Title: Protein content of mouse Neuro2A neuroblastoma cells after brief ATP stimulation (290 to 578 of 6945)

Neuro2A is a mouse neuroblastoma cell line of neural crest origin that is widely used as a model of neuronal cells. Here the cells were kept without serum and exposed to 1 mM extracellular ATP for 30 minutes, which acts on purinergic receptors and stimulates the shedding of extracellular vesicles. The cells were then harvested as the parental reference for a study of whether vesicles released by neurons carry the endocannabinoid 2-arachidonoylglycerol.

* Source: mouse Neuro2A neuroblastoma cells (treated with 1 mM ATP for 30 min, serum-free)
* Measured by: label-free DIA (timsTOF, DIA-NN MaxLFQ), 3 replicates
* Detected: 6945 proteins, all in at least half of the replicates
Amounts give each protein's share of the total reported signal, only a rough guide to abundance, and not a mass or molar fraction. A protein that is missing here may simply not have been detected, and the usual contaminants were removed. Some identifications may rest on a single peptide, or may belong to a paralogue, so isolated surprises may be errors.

gene name	protein	amount (%)
Ola1	Obg-like ATPase 1	0.072
Sec61b	Protein transport protein Sec61 subunit beta	0.072
Rps17	Small ribosomal subunit protein eS17	0.072
Uqcrc2	Cytochrome b-c1 complex subunit 2, mitochondrial	0.071
Colgalt1	Procollagen galactosyltransferase 1	0.071
Ruvbl1	RuvB-like 1	0.071
Eif3c	Eukaryotic translation initiation factor 3 subunit C	0.07
Wdr1	WD repeat-containing protein 1	0.07
Cep112	Centrosomal protein of 112 kDa	0.07
Rplp2	Large ribosomal subunit protein P2	0.07
Rps29	Small ribosomal subunit protein uS14	0.07
Psmc6	26S proteasome regulatory subunit 10B	0.07
Snu13	NHP2-like protein 1	0.07
Calu	Calumenin	0.07
Actbl2	Beta-actin-like protein 2	0.069
Actn1	Alpha-actinin-1	0.069
Mif	Macrophage migration inhibitory factor	0.069
Ptges3	Prostaglandin E synthase 3	0.069
Pycr3	Pyrroline-5-carboxylate reductase 3	0.068
Ftl1	Ferritin light chain 1	0.068
Srsf7	Serine/arginine-rich splicing factor 7	0.068
Hmgn2	Non-histone chromosomal protein HMG-17	0.068
Cdk1	Cyclin-dependent kinase 1	0.068
Ubqln2	Ubiquilin-2	0.068
Lmna	Prelamin-A/C	0.067
Eif2s1	Eukaryotic translation initiation factor 2 subunit 1	0.066
Khdrbs1	KH domain-containing, RNA-binding, signal transduction-associated protein 1	0.066
U2af2	Splicing factor U2AF 65 kDa subunit	0.066
Khsrp	Far upstream element-binding protein 2	0.066
Hnrnpdl	Heterogeneous nuclear ribonucleoprotein D-like	0.066
Rpn2	Dolichyl-diphosphooligosaccharide--protein glycosyltransferase subunit 2	0.066
ENO1		0.066
Sf3b3	Splicing factor 3B subunit 3	0.066
Elavl2	ELAV-like protein 2	0.065
Idh3a	Isocitrate dehydrogenase [NAD] subunit alpha, mitochondrial	0.065
Usp5	Ubiquitin carboxyl-terminal hydrolase 5	0.065
Pdia4	Protein disulfide-isomerase A4	0.065
Psmb2	Proteasome subunit beta type-2	0.065
Cyc1	Cytochrome c1, heme protein, mitochondrial	0.065
Capza1	F-actin-capping protein subunit alpha-1	0.065
Cisd1	CDGSH iron-sulfur domain-containing protein 1	0.064
Dcakd	Dephospho-CoA kinase domain-containing protein	0.064
Ogdh	2-oxoglutarate dehydrogenase complex component E1	0.064
Csnk2a1	Casein kinase II subunit alpha	0.064
Dpysl2	Dihydropyrimidinase-related protein 2	0.063
Tmpo		0.063
Myef2	Myelin expression factor 2	0.063
Psmd6	26S proteasome non-ATPase regulatory subunit 6	0.062
Psma4	Proteasome subunit alpha type-4	0.062
Ahsa1	Activator of 90 kDa heat shock protein ATPase homolog 1	0.062
Atp2a2	Sarcoplasmic/endoplasmic reticulum calcium ATPase 2	0.062
Rpl13a	Large ribosomal subunit protein uL13	0.062
Aldh18a1	Delta-1-pyrroline-5-carboxylate synthase	0.062
Iars1	Isoleucine--tRNA ligase, cytoplasmic	0.062
Yars1	Tyrosine--tRNA ligase, cytoplasmic	0.061
Vapb	Vesicle-associated membrane protein-associated protein B	0.061
Rpl35a	Large ribosomal subunit protein eL33	0.061
Mcm5	DNA replication licensing factor MCM5	0.061
Srsf2	Serine/arginine-rich splicing factor 2	0.061
Pafah1b2	Platelet-activating factor acetylhydrolase IB subunit alpha2	0.061
Fkbp2	Peptidyl-prolyl cis-trans isomerase FKBP2	0.061
Hadhb	Trifunctional enzyme subunit beta, mitochondrial	0.061
Eprs1	Bifunctional glutamate/proline--tRNA ligase	0.06
Get3	ATPase GET3	0.06
Mcm7	DNA replication licensing factor MCM7	0.06
Rpl9	Large ribosomal subunit protein uL6	0.06
Dync1h1	Cytoplasmic dynein 1 heavy chain 1	0.06
Ganab	Neutral alpha-glucosidase AB	0.06
Ube2l3	Ubiquitin-conjugating enzyme E2 L3	0.06
Prkcsh	Glucosidase 2 subunit beta	0.059
Tmed10	Transmembrane emp24 domain-containing protein 10	0.059
Ipo5	Importin-5	0.059
Ywhab	14-3-3 protein beta/alpha	0.059
Rpl34	Large ribosomal subunit protein eL34	0.058
Uqcrc1	Cytochrome b-c1 complex subunit 1, mitochondrial	0.058
Suclg1	Succinate--CoA ligase [ADP/GDP-forming] subunit alpha, mitochondrial	0.058
Sf3b1	Splicing factor 3B subunit 1	0.058
Top1	DNA topoisomerase 1	0.057
Rsl1d1	Ribosomal L1 domain-containing protein 1	0.057
Dhfr	Dihydrofolate reductase	0.057
Uggt1	UDP-glucose:glycoprotein glucosyltransferase 1	0.057
Ube2k	Ubiquitin-conjugating enzyme E2 K	0.057
Nop2	28S rRNA (cytosine-C(5))-methyltransferase	0.057
Lsm4	U6 snRNA-associated Sm-like protein LSm4	0.057
Atp5pd	ATP synthase peripheral stalk subunit d, mitochondrial	0.056
NARS1		0.056
C1qbp	Complement component 1 Q subcomponent-binding protein, mitochondrial	0.056
Bcat1	Branched-chain-amino-acid aminotransferase, cytosolic	0.056
Sec63	Translocation protein SEC63 homolog	0.056
Tfrc	Transferrin receptor protein 1	0.056
Septin7	Septin-7	0.056
Rtcb	RNA-splicing ligase RtcB homolog	0.056
Eif5a	Eukaryotic translation initiation factor 5A-1	0.055
Psma7	Proteasome subunit alpha type-7	0.055
Acp1	Low molecular weight phosphotyrosine protein phosphatase	0.055
Larp1	La-related protein 1	0.055
Rps27l	Small ribosomal subunit protein eS27-like	0.055
Puf60	Poly(U)-binding-splicing factor PUF60	0.055
Prmt5	Protein arginine N-methyltransferase 5	0.055
Cyb5b	Cytochrome b5 type B	0.055
Rars1	Arginine--tRNA ligase, cytoplasmic	0.055
Rcc1	Regulator of chromosome condensation	0.055
Eif3k	Eukaryotic translation initiation factor 3 subunit K	0.055
Atp6v1b2	V-type proton ATPase subunit B, brain isoform	0.055
Immt	MICOS complex subunit Mic60	0.054
Coro1c	Coronin-1C	0.054
Dstn	Destrin	0.054
Adss2	Adenylosuccinate synthetase isozyme 2	0.054
Myg1	MYG1 exonuclease	0.054
Nsun2	RNA cytosine C(5)-methyltransferase NSUN2	0.054
Ak1	Adenylate kinase isoenzyme 1	0.054
Bsg	Basigin	0.054
Vps29	Vacuolar protein sorting-associated protein 29	0.054
Got1	Aspartate aminotransferase, cytoplasmic	0.054
G3bp1	Ras GTPase-activating protein-binding protein 1	0.053
Eif4g1	Eukaryotic translation initiation factor 4 gamma 1	0.053
Eif2s3x	Eukaryotic translation initiation factor 2 subunit 3, X-linked	0.053
Capzb	F-actin-capping protein subunit beta	0.053
Psmd2	26S proteasome non-ATPase regulatory subunit 2	0.053
Ddt	D-dopachrome decarboxylase	0.053
Arpc2	Actin-related protein 2/3 complex subunit 2	0.053
Nup85	Nuclear pore complex protein Nup85	0.053
Hk1	Hexokinase-1	0.052
Bzw2		0.052
Blmh	Bleomycin hydrolase	0.052
Pnp	Purine nucleoside phosphorylase	0.052
Ttll12	Tubulin--tyrosine ligase-like protein 12	0.052
Dhx15	ATP-dependent RNA helicase DHX15	0.052
Rpl18	Large ribosomal subunit protein eL18	0.052
Aldh2	Aldehyde dehydrogenase, mitochondrial	0.051
Eif6	Eukaryotic translation initiation factor 6	0.051
Vgf	Neurosecretory protein VGF	0.051
Psmc2	26S proteasome regulatory subunit 7	0.051
Caprin1	Caprin-1	0.051
Hsd17b10	3-hydroxyacyl-CoA dehydrogenase type-2	0.051
Nop56	Nucleolar protein 56	0.051
Pcbp3	Poly(rC)-binding protein 3	0.051
Anp32b	Acidic leucine-rich nuclear phosphoprotein 32 family member B	0.05
Ruvbl2	RuvB-like 2	0.05
Etf1	Eukaryotic peptide chain release factor subunit 1	0.05
Psmd11	26S proteasome non-ATPase regulatory subunit 11	0.05
Pfkp	ATP-dependent 6-phosphofructokinase, platelet type	0.05
Rpl10	Large ribosomal subunit protein uL16	0.05
Pcna	Proliferating cell nuclear antigen	0.049
Lonp1	Lon protease homolog, mitochondrial	0.049
Ptpa	Serine/threonine-protein phosphatase 2A activator	0.049
Trap1	Heat shock protein 75 kDa, mitochondrial	0.049
Rab1b	Ras-related protein Rab-1B	0.049
Psmb4	Proteasome subunit beta type-4	0.049
Mapk1	Mitogen-activated protein kinase 1	0.049
Hadha	Trifunctional enzyme subunit alpha, mitochondrial	0.048
Ddx3x	ATP-dependent RNA helicase DDX3X	0.048
Skp1	S-phase kinase-associated protein 1	0.048
Psmb5	Proteasome subunit beta type-5	0.048
Atp5f1d	ATP synthase F(1) complex subunit delta, mitochondrial	0.048
Eif3a	Eukaryotic translation initiation factor 3 subunit A	0.048
Nolc1	Nucleolar and coiled-body phosphoprotein 1	0.048
Mrto4	mRNA turnover protein 4 homolog	0.048
Eif3i	Eukaryotic translation initiation factor 3 subunit I	0.048
Sdhb	Succinate dehydrogenase [ubiquinone] iron-sulfur subunit, mitochondrial	0.048
Surf4	Surfeit locus protein 4	0.048
Eif3f	Eukaryotic translation initiation factor 3 subunit F	0.048
Itgb1	Integrin beta-1	0.048
Hm13	Signal peptide peptidase	0.048
Tufm	Elongation factor Tu, mitochondrial	0.048
Snx3	Sorting nexin-3	0.047
Ssrp1	FACT complex subunit SSRP1	0.047
Farsb	Phenylalanine--tRNA ligase beta subunit	0.047
Atp1a1	Sodium/potassium-transporting ATPase subunit alpha-1	0.047
Atp1b3	Sodium/potassium-transporting ATPase subunit beta-3	0.047
Chgb	Secretogranin-1	0.047
Sec61a1	Protein transport protein Sec61 subunit alpha isoform 1	0.047
Fubp1	Far upstream element-binding protein 1	0.047
Nup93	Nuclear pore complex protein Nup93	0.047
Map1lc3b	Microtubule-associated protein 1 light chain 3 beta	0.047
Wdr43	WD repeat-containing protein 43	0.047
Dctn2	Dynactin subunit 2	0.047
Grpel1	GrpE protein homolog 1, mitochondrial	0.047
Fen1	Flap endonuclease 1	0.046
Ak2	Adenylate kinase 2, mitochondrial	0.046
Cox4i1	Cytochrome c oxidase subunit 4 isoform 1, mitochondrial	0.046
Actn4	Alpha-actinin-4	0.046
Map3k19	Mitogen-activated protein kinase kinase kinase 19	0.046
Eif3e	Eukaryotic translation initiation factor 3 subunit E	0.046
Hnrnph1	Heterogeneous nuclear ribonucleoprotein H	0.046
Etfb	Electron transfer flavoprotein subunit beta	0.045
Rbm3	RNA-binding protein 3	0.045
Dbi	Acyl-CoA-binding protein	0.045
Xpo1	Exportin-1	0.045
Lrpprc	Leucine-rich PPR motif-containing protein, mitochondrial	0.045
Xpnpep1	Xaa-Pro aminopeptidase 1	0.045
Ddx39b	Spliceosome RNA helicase Ddx39b	0.045
Srsf6	Serine/arginine-rich splicing factor 6	0.045
Gart	Trifunctional purine biosynthetic protein adenosine-3	0.045
Dkc1	H/ACA ribonucleoprotein complex subunit DKC1	0.045
Idh3g	Isocitrate dehydrogenase [NAD] subunit gamma 1, mitochondrial	0.045
Nans	N-acetylneuraminate-9-phosphate synthase	0.045
Snx4	Sorting nexin-4	0.044
Aimp2	Aminoacyl tRNA synthase complex-interacting multifunctional protein 2	0.044
Oat	Ornithine aminotransferase, mitochondrial	0.044
Mpc2	Mitochondrial pyruvate carrier 2	0.044
Glrx3	Glutaredoxin-3	0.044
Api5	Apoptosis inhibitor 5	0.044
Gsr	Glutathione reductase, mitochondrial	0.044
Anxa5	Annexin A5	0.044
Fabp5	Fatty acid-binding protein 5	0.044
Hp1bp3	Heterochromatin protein 1-binding protein 3	0.044
Dld	Dihydrolipoyl dehydrogenase, mitochondrial	0.044
Eif4g2	Eukaryotic translation initiation factor 4 gamma 2	0.044
Umps	Uridine 5'-monophosphate synthase	0.043
Lta4h	Leukotriene A-4 hydrolase	0.043
Tubb6	Tubulin beta-6 chain	0.043
Mesd	LRP chaperone MESD	0.043
Cttn	Src substrate cortactin	0.043
Psmc4	26S proteasome regulatory subunit 6B	0.043
Nutf2	Nuclear transport factor 2	0.043
Fkbp3	Peptidyl-prolyl cis-trans isomerase FKBP3	0.043
Eif4b	Eukaryotic translation initiation factor 4B	0.043
Nudt21	Cleavage and polyadenylation specificity factor subunit 5	0.043
Sarnp	SAP domain-containing ribonucleoprotein	0.043
Marcksl1	MARCKS-related protein	0.043
Slc1a5	Neutral amino acid transporter B(0)	0.043
Acin1	Apoptotic chromatin condensation inducer in the nucleus	0.043
Tomm70	Mitochondrial import receptor subunit TOM70	0.043
Supt16h	FACT complex subunit SPT16	0.043
Rpl29	Large ribosomal subunit protein eL29	0.043
Parp1	Poly [ADP-ribose] polymerase 1	0.042
Wars1	Tryptophan--tRNA ligase, cytoplasmic	0.042
Stoml2	Stomatin-like protein 2, mitochondrial	0.042
Nsfl1c	NSFL1 cofactor p47	0.042
Sgpl1	Sphingosine-1-phosphate lyase 1	0.042
Clic1	Chloride intracellular channel protein 1	0.042
Psmd3	26S proteasome non-ATPase regulatory subunit 3	0.042
Pygb	Glycogen phosphorylase, brain form	0.042
Impdh2	Inosine-5'-monophosphate dehydrogenase 2	0.042
Ufd1	Ubiquitin recognition factor in ER-associated degradation protein 1	0.042
Aars1	Alanine--tRNA ligase, cytoplasmic	0.042
Mcm2	DNA replication licensing factor MCM2	0.042
Myl12b	Myosin regulatory light chain 12B	0.042
Cfl1	Cofilin-1	0.042
Rab6a	Ras-related protein Rab-6A	0.041
Tmem33	Transmembrane protein 33	0.041
Acsl4	Long-chain-fatty-acid--CoA ligase 4	0.041
Fh	Fumarate hydratase, mitochondrial	0.041
Mocs3	Adenylyltransferase and sulfurtransferase MOCS3	0.041
Tardbp	TAR DNA-binding protein 43	0.041
Rhoa	Transforming protein RhoA	0.041
Cad	Multifunctional protein CAD	0.041
Mthfd2	Bifunctional methylenetetrahydrofolate dehydrogenase/cyclohydrolase, mitochondrial	0.041
Cbx3	Chromobox protein homolog 3	0.041
Rpl35	Large ribosomal subunit protein uL29	0.041
Eftud2	116 kDa U5 small nuclear ribonucleoprotein component	0.041
Mapre1	Microtubule-associated protein RP/EB family member 1	0.041
Macroh2a1	Core histone macro-H2A.1	0.041
Sub1	Activated RNA polymerase II transcriptional coactivator p15	0.041
Taldo1	Transaldolase	0.041
Rpl30	Large ribosomal subunit protein eL30	0.041
Pdhb	Pyruvate dehydrogenase E1 component subunit beta, mitochondrial	0.041
H1-0	Histone H1.0	0.041
Ap2b1	AP-2 complex subunit beta	0.04
Elob	Elongin-B	0.04
Vcl	Vinculin	0.04
Ddb1	DNA damage-binding protein 1	0.04
Rpa2	Replication protein A 32 kDa subunit	0.04
Rtn4	Reticulon-4	0.04
Atp6v1a	V-type proton ATPase catalytic subunit A	0.04
Lig1	DNA ligase 1	0.04
Tars1	Threonine--tRNA ligase 1, cytoplasmic	0.04
Pitrm1	Presequence protease, mitochondrial	0.04
Rbm8a	RNA-binding protein 8A	0.04
Psma3	Proteasome subunit alpha type-3	0.04
Ppid	Peptidyl-prolyl cis-trans isomerase D	0.04
Drg2	Developmentally-regulated GTP-binding protein 2	0.04
Lmnb1	Lamin-B1	0.04
Hsd17b12	Very-long-chain 3-oxoacyl-CoA reductase	0.04
Gmps	GMP synthase [glutamine-hydrolyzing]	0.04
Eif3d	Eukaryotic translation initiation factor 3 subunit D	0.039
Pdap1	28 kDa heat- and acid-stable phosphoprotein	0.039
Ide	Insulin-degrading enzyme	0.039
Bicra	BRD4-interacting chromatin-remodeling complex-associated protein	0.039
Copa	Coatomer subunit alpha	0.039
Flnb	Filamin-B	0.039
Eif2a	Eukaryotic translation initiation factor 2A	0.039
Psme1	Proteasome activator complex subunit 1	0.039
Cse1l	Exportin-2	0.038
Idh2	Isocitrate dehydrogenase [NADP], mitochondrial	0.038
Srprb	Signal recognition particle receptor subunit beta	0.038
Naa25	N-alpha-acetyltransferase 25, NatB auxiliary subunit	0.038
Psip1	PC4 and SFRS1-interacting protein	0.038